== Sus scrofa TM9SF2, Transmembrane 9 superfamily member ==

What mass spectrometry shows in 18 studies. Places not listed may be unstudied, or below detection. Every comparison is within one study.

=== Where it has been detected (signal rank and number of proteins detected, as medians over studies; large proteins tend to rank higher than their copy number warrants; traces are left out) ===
- anterior pituitary cells | no. 370 of 6400 (1 study)
- oocytes | no. 250 of 1700 (1 study)
- granulosa cells | no. 440 of 3100 (1 study)
- pancreatic ductal organoids | no. 1100 of 8300 (1 study)
- pituitary gland | no. 1200 of 6400 (1 study)
- liver | no. 1300 of 5600 (1 study)
- pancreas | no. 1500 of 6500 (2 studies, 1500 to 1600)
- glomerulus | no. 780 of 1400 (1 study)
- distal colon | no. 1200 of 3200 (1 study)
- cecum | no. 1600 of 3500 (1 study)
- endometrium | no. 1900 of 5100 (1 study)
- proximal colon | no. 1600 of 3500 (1 study)
- breast | no. 1300 of 2200 (1 study)
- artery | no. 1300 of 2100 (1 study)
- lung | no. 2200 of 6100 (1 study)
- duodenum | no. 1800 of 3500 (1 study)
- lung | no. 2100 of 4600 (1 study)
- stomach pylorus | no. 1800 of 3000 (1 study)
- caudate nucleus | no. 3300 of 5100 (1 study)
- longissimus dorsi muscle | no. 3500 of 5100 (1 study)

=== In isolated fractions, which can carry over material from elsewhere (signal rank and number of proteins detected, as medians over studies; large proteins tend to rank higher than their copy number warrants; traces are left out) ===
- gastric parietal cells, stimulation-associated vesicles | no. 39 of 2400 (1 study)
- gastric parietal cells, tubulovesicles | no. 180 of 2400 (1 study)

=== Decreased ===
- 240 days vs 60 days of age, in backfat of Ningxiang barrow pigs: 1.3-fold (n=3)
- 360 days vs 60 days of age, in backfat of Ningxiang barrow pigs: 1.3-fold (n=3)
- 6 months vs 0 months old, large-body Lijiang pigs, in longissimus dorsi muscle of large-body Lijiang pigs: 1.6-fold (n=3)